== Homo sapiens Immunoglobulin heavy variable 3-7 (IGHV3-7) [P01780] ==

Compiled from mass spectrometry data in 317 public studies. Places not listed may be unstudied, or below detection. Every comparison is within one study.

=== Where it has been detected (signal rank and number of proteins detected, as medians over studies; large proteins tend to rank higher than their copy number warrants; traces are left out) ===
surgical drain fluid — #43 of 1700 (1 study)
amniotic fluid — #47 of 1700 (2 studies, 44 to 50)
tear fluid — #78 of 2700 (6 studies, 27 to 240)
follicular fluid — #58 of 980 (1 study)
drain fluid — #74 of 1500 (1 study)
seroma fluid — #31 of 210 (1 study)
aortic valve — #170 of 3800 (1 study)
mural thrombus — #130 of 1700 (1 study)
urine — #91 of 900 (7 studies, 55 to 110)
uterine fluid — #150 of 2400 (1 study)
ovary — #160 of 2300 (1 study)
aqueous humor — #97 of 780 (5 studies, 37 to 140)
blood serum — #65 of 320 (32 studies, middle half 46 to 87)
saliva — #100 of 740 (7 studies, 29 to 210)
blood plasma — #68 of 340 (64 studies, middle half 48 to 88)
feces — #92 of 610 (1 study)
meninges — #210 of 3100 (1 study)
gingival crevicular fluid (Homo sapiens with microbial community) — #210 of 2500 (1 study)
skull — #270 of 4200 (2 studies, 100 to 450)
synovial fluid — #95 of 490 (1 study)
lymph — #69 of 250 (1 study)
stool — #90 of 370 (1 study)
cerebrospinal fluid — #140 of 870 (21 studies, middle half 83 to 240)
bronchoalveolar lavage fluid — #220 of 1900 (4 studies, 86 to 1200)
bile — #220 of 2000 (2 studies, 160 to 280)
olfactory mucosa — #310 of 3300 (1 study)
wound fluid — #160 of 750 (1 study)
tumor interstitial fluid — #310 of 2200 (1 study)
liver metastasis — #560 of 7000 (1 study)
cord blood plasma — #82 of 150 (1 study)
metastatic pancreatic ductal adenocarcinoma tumor — #600 of 7000 (1 study)
gingival crevicular fluid — #220 of 880 (1 study)
feces (microbial community with Homo sapiens) — #400 of 3000 (1 study)
breast — #460 of 3500 (2 studies, 440 to 470)
mammary gland — #240 of 950 (1 study)
head and neck squamous cell carcinoma tumor — #770 of 9200 (1 study)
synovial membrane — #680 of 7000 (1 study)
sputum — #220 of 740 (4 studies, 200 to 350)
ovarian tumor — #790 of 8900 (1 study)
cerebrospinal fluid (Homo sapiens with Streptococcus pneumoniae) — #110 of 160 (1 study)
trigeminal ganglion — #420 of 2300 (1 study)
exhaled breath condensate (Homo sapiens with Mycobacterium tuberculosis) — #140 of 240 (1 study)
anterior lens capsule — #660 of 5500 (1 study)
sonicate fluid — #480 of 2700 (1 study)
exhaled breath condensate — #150 of 270 (1 study)
seminal vesicle — #400 of 1800 (1 study)
vertebra — #710 of 5700 (1 study)
thoracic aorta — #790 of 6800 (1 study)
vitreous humor — #230 of 560 (3 studies, 130 to 260)
appendix — #460 of 2000 (1 study)
colorectal adenoma — #820 of 6300 (2 studies, 710 to 930)
ovarian carcinoma — #700 of 4400 (1 study)
tonsil — #500 of 2200 (1 study)
pancreatic tumor — #810 of 5700 (2 studies, 640 to 990)
fibroblastic foci — #560 of 2700 (1 study)
blood plasma (Homo sapiens with Severe acute respiratory syndrome coronavirus 2) — #190 of 290 (1 study)
carotid atherosclerotic plaque — #610 of 3000 (2 studies, 330 to 900)
mitral valve — #610 of 3000 (1 study)
lymph node — #520 of 2000 (1 study)
lung — #800 of 4400 (6 studies, 440 to 2300)
urinary bladder — #810 of 4600 (1 study)
skin — #750 of 3700 (7 studies, 510 to 2000)
epithelium overlying fibroblastic foci — #620 of 2500 (1 study)
pelvis — #930 of 5400 (1 study)
adrenal gland — #980 of 5600 (2 studies, 640 to 1300)
uterosacral ligament — #390 of 870 (1 study)
femoral artery — #810 of 3600 (1 study)
occipital artery — #860 of 4200 (1 study)
subcutaneous adipose tissue — #940 of 4800 (2 studies, 440 to 1400)
colon — #790 of 3300 (4 studies, 130 to 1500)
temporal artery — #900 of 4200 (1 study)
pleura — #1000 of 5500 (1 study)
thyroid — #680 of 1900 (3 studies, 670 to 830)
anus — #800 of 2600 (1 study)
left ventricle — #1200 of 5800 (2 studies, 1100 to 1300)
honeycomb cyst airway — #960 of 3500 (1 study)
infrarenal aorta — #810 of 2300 (1 study)
heart — #1100 of 4200 (3 studies, 850 to 2600)
lung tumor — #1400 of 6600 (3 studies, 920 to 1900)
colon goblet cells — #1400 of 6800 (1 study)
vertebral bone marrow — #480 of 760 (1 study)
myocardium — #980 of 2800 (1 study)
skull bone marrow — #1200 of 4300 (1 study)
pancreatic stroma — #840 of 2000 (1 study)
placenta — #950 of 2500 (1 study)
lymph node perfusate — #740 of 1500 (1 study)
nasal secretions — #730 of 1400 (1 study)
medulloblastoma tumor — #1800 of 8300 (1 study)
colon submucosa/wall — #1100 of 3000 (1 study)
blood — #980 of 2200 (2 studies, 610 to 1400)
colorectal tumor — #1700 of 6100 (3 studies, 680 to 2000)
bile duct — #1500 of 4600 (1 study)
alveoli — #810 of 1400 (1 study)
ascending colon — #1100 of 2300 (1 study)
skeletal muscle fibers — #1000 of 1900 (4 studies, 820 to 1000)
skeletal muscle — #1300 of 3000 (7 studies, 310 to 1400)
oral squamous cell carcinoma — #1700 of 4600 (1 study)
melanoma — #2000 of 6100 (2 studies, 890 to 3000)
small airway — #1300 of 2600 (1 study)
frontal cortex — #1900 of 5500 (2 studies, 1100 to 2700)
blood neutrophils — #1400 of 2900 (2 studies, 960 to 1800)
kidney tubules — #2000 of 5000 (1 study)
heart left ventricle — #2200 of 5600 (2 studies, 1300 to 3000)
cerebral cortex — #2400 of 6100 (2 studies, 1600 to 3100)
liver — #2100 of 4700 (11 studies, middle half 1800 to 2600)
right atrium — #2200 of 5200 (1 study)
medulloblastoma — #2800 of 7700 (2 studies, 1700 to 3900)
pancreas — #2600 of 6400 (2 studies, 2600 to 2700)
cerebellum — #2000 of 3700 (1 study)
prostate — #2300 of 4700 (2 studies, 1100 to 3600)
white matter — #2600 of 5200 (2 studies, 1800 to 3300)
soleus muscle — #2100 of 3600 (1 study)
rectal cancer — #2300 of 4000 (1 study)
Burkitt lymphoma tumor — #2600 of 4900 (1 study)
vertebra bone marrow — #2800 of 5400 (1 study)
intermediate monocytes — #2600 of 4100 (1 study)
tumor — #3800 of 6200 (1 study)
exocrine pancreas parenchyma — #3900 of 5900 (1 study)

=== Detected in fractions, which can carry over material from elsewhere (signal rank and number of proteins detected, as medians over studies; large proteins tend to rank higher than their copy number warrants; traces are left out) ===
bone marrow, extracellular vesicles — #39 of 950 (1 study)
blood plasma, extracellular vesicles — #59 of 810 (11 studies, middle half 34 to 100)
kidney machine perfusate, depleted of abundant proteins — #69 of 600 (1 study)
cerebrospinal fluid, bead-enriched fraction — #92 of 880 (1 study)
blood plasma, perchloric acid-soluble fraction — #100 of 660 (1 study)
blood plasma, depleted of abundant proteins — #130 of 1000 (10 studies, middle half 89 to 210)
blood serum, extracellular vesicles (Homo sapiens with Mycobacterium tuberculosis) — #86 of 390 (1 study)
blood serum, extracellular vesicles — #120 of 580 (2 studies, 94 to 140)
blood serum, depleted of abundant proteins — #140 of 680 (6 studies, 33 to 190)
amniotic fluid, extracellular vesicles — #450 of 4100 (2 studies, 100 to 800)
cerebrospinal fluid, extracellular vesicles — #310 of 1300 (1 study)
saliva, extracellular vesicles — #290 of 1100 (1 study)
lung, soluble fraction — #510 of 2300 (1 study)

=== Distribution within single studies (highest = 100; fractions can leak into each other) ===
white adipose tissue 100, stromal vascular fraction 22
fractions of blood plasma: extracellular vesicles 100, whole 49, depleted of abundant proteins 3

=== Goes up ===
aortic valve tissue from human patients; severe calcific aortic stenosis vs non-stenotic controls: 2.8-fold (n=9)
microdissected parenchymal regions of pancreas from pancreatic ductal adenocarcinoma patients; neoplastic parenchyma vs histologically healthy acinar parenchyma: 2.3-fold (n=9)
left ventricular myocardium of adult women; non-peripartum cardiomyopathy vs healthy donors: 2.3-fold (n=4)
infrarenal abdominal aorta tissue from human adults; aneurysm tissue without thrombus vs control aorta: 2.9-fold (n=5)
formalin-fixed paraffin-embedded liver tissue from patients with hepatocellular carcinoma; lymphocyte-rich hepatocellular carcinoma vs adjacent normal tissue: 2-fold (n=13)
saliva of adult women; Sjögren's disease vs healthy controls: 2.8-fold (n=19)
urine of adult people; CKD stage 3 vs healthy controls: 2.5-fold (n=6)
urine of adult people; CKD stage 5 vs healthy controls: 2.7-fold (n=6)
tissue-engineered human veins; reconditioning with whole blood vs decellularized: 6.2-fold (n=15)

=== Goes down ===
large extracellular vesicles isolated from blood plasma of healthy adults; 7 days storage vs immediate processing, citrate tube: 9.1-fold (n=3)
serum from human adults depleted of abundant proteins; 4 months after COVID-19 vs acute phase: 1.7-fold (n=16)
colon tissue of patients with metastatic colorectal cancer; primary colorectal carcinoma vs normal adjacent mucosa: 2.8-fold (n=4)
colon tissue from colorectal cancer patients; colorectal cancer tumor vs adjacent normal tissue: 2-fold (n=45)
surgically resected lung tissue from lung adenocarcinoma patients; lung adenocarcinoma vs matched adjacent normal lung: 1.5-fold (n=22)
WHO grade I meningioma tumour tissue from patients; formalin-fixed paraffin-embedded vs fresh frozen preservation: 1.6-fold (n=8)

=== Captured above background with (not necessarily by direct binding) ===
Strep-Tactin pull-downs from pooled human blood plasma; streptolysin O pull-down vs GFP alone, undiluted plasma: 5.2-fold (n=3, technical repeats)
Strep-Tactin pull-downs from pooled human blood plasma; C5a peptidase pull-down vs GFP alone, undiluted plasma: 5.7-fold (n=3, technical repeats)
Strep-Tactin pull-downs from pooled human blood plasma; streptolysin O pull-down vs GFP alone, plasma diluted to 50%: 4.6-fold (n=3, technical repeats)
Strep-Tactin pull-downs from pooled human blood plasma; C5a peptidase pull-down vs GFP alone, plasma diluted to 50%: 4.4-fold (n=3, technical repeats)

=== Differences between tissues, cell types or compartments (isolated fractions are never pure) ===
Homo sapiens blood plasma; extracellular vesicles vs neat plasma: 3.9-fold higher (n=2, technical repeats)
Homo sapiens; skull vs pelvis: 2.3-fold higher (n=15)
Homo sapiens; whole adipose tissue vs stromal vascular fraction: 4.6-fold higher (n=7)